# ldh1 L-lactate dehydrogenase 1, Staphylococcus aureus

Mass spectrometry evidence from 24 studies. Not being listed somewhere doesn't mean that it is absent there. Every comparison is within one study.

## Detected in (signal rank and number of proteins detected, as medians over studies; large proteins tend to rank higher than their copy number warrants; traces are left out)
cultured cells [no. 68 of 1300 (20 studies, middle half 36 to 140)]

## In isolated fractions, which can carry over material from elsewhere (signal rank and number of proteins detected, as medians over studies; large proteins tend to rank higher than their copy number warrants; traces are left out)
cultured cells, cell surface [no. 51 of 630 (2 studies, 49 to 53)]
cultured cells, culture medium [no. 99 of 590 (3 studies, 67 to 260)]

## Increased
ciprofloxacin-resistant Staphylococcus aureus (strain NCTC 8325 background); A549 cell infection environment vs TSB medium: 2.9x (n=3)
ciprofloxacin-sensitive Staphylococcus aureus (strain NCTC 8325 background); A549 cell infection environment vs TSB medium: 3.3x (n=3)
Staphylococcus aureus USA300 JE2 strains grown in Mueller-Hinton broth; monensin-resistant mutant 3 vs susceptible parent strain: 1.6x (n=2)
Staphylococcus aureus JE2 (MRSA) cultures grown on agar; growth in milk vs growth on bovine serum: 7x (n=5)

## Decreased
Staphylococcus aureus NCTC8325 cultures in Mueller-Hinton broth; stationary phase vs exponential phase: 7.9x (n=4)
Staphylococcus aureus Newman cells recovered from titanium discs after 24 h; nanopillar surface NW-850-5 vs smooth titanium control surface: 2.5x (n=3)
S. aureus Newman cultured in TSB; crizotinib (0.5x MIC, 1 h) vs untreated: 15x (n=3)
S. aureus Newman cultured in TSB; crizotinib (0.5x MIC, 2 h) vs untreated: 26x (n=3)
Staphylococcus aureus NCTC 8325 cultures in exponential growth phase; 0.39 µM I16 vs DMSO, exponential phase: 1.5x (n=3)
Staphylococcus aureus USA300 LAC wild-type cells grown in TSB; 500 µM 2,2-dipyridyl (6 h) vs untreated: 9.3x (n=3)
Staphylococcus aureus USA300 Lac (JE2) cells; 6 µM L15 (5 h) vs DMSO: 2.3x (n=4)
Staphylococcus aureus JE2 (MRSA) cultures grown on agar; growth on bovine serum vs growth on BHI: 50x (n=5)
Staphylococcus aureus JE2 (MRSA) cultures grown on agar; growth in milk vs growth on BHI: 7.5x (n=5)

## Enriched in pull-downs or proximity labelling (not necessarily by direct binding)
Staphylococcus aureus USA300 Lac (JE2) cells, UV-irradiated, biotin-clicked and streptavidin-enriched; 3 µM L15 probe vs DMSO: 2.3x (n=4)
Staphylococcus aureus USA300 Lac (JE2) cells, UV-irradiated, biotin-clicked and streptavidin-enriched; 6 µM L15 probe vs DMSO: 2.6x (n=4)